**Proteins on nascent DNA after 2 mM hydroxyurea versus untreated human HCT116 cells, measured by iPOND**

Hydroxyurea inhibits ribonucleotide reductase and depletes the deoxynucleotide pool; at 2 mM for 2 hours it stalls essentially all active replication forks. HCT116 colon carcinoma cells were pulsed with EdU to mark nascent DNA and then exposed to hydroxyurea or left untreated, after which proteins crosslinked to the EdU-labelled DNA were isolated by click-chemistry biotinylation and streptavidin capture (iPOND). The comparison therefore reports which proteins gain or lose association with newly replicated DNA when forks stall, not changes in their total cellular levels.

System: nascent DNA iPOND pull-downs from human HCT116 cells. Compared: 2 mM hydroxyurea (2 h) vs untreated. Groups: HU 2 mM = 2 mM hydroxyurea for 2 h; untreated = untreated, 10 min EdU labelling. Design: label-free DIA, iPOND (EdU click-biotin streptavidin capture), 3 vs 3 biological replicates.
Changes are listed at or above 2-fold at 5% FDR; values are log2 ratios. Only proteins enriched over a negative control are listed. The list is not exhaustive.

Of 604 proteins compared, 4 were higher and 30 lower in “HU 2 mM” than in “untreated”.

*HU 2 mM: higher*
• HP1BP3	+2.7, 3/3 agree
• MACROH2A2	+2.0, 3/3 agree
• TONSL	+1.6, 3/3 agree
• UBB/UBC/RPS27A/…	+1.6, 3/3 agree

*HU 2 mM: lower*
• PCLAF	-4.0, 2/2 agree
• CHAF1B	-3.5, 3/3 agree
• DNMT1	-2.9, 3/3 agree
• EHMT2	-2.9, 3/3 agree
• POLD3	-2.8, 3/3 agree
• WIZ	-2.8, 3/3 agree
• RFC1	-2.8, 3/3 agree
• PCNA	-2.7, 3/3 agree
• RFC3	-2.7, 3/3 agree
• RFC2	-2.6, 3/3 agree
• BAZ1B	-2.6, 3/3 agree
• EHMT1	-2.5, 3/3 agree
• WDHD1	-2.4, 3/3 agree
• TLK2	-2.4, 3/3 agree
• RFC4	-2.3, 3/3 agree
• SMARCA1	-2.2, 2/2 agree
• FEN1	-2.2, 3/3 agree
• ZNF721	-2.2, 3/3 agree
• PRIM1	-2.1, 3/3 agree
• RAD50	-1.9, 3/3 agree
• ZNF644	-1.9, 3/3 agree
• POLD1	-1.9, 3/3 agree
• SRBD1	-1.8, 2/2 agree
• SLF2	-1.7, 3/3 agree
• SMARCA5	-1.5, 3/3 agree
• MSH2	-1.4, 3/3 agree
• TOP2A	-1.4, 3/3 agree
• SUPT16H	-1.3, 3/3 agree
• FAM111A	-1.1, 3/3 agree
• SSRP1	-1.0, 3/3 agree

Most changes are losses of lagging-strand and chromatin-maturation machinery from nascent DNA: PCNA, the RFC clamp loader subunits, POLD1 and POLD3, FEN1, PRIM1, the CAF-1 subunit CHAF1B, DNMT1 and the G9a/GLP complex (EHMT2, EHMT1, WIZ) are all lower. This is consistent with unloading of PCNA-associated factors when DNA synthesis halts, while TONSL, which binds new histones at replication forks, and the heterochromatin-related proteins macroH2A.2 and HP1BP3 are higher.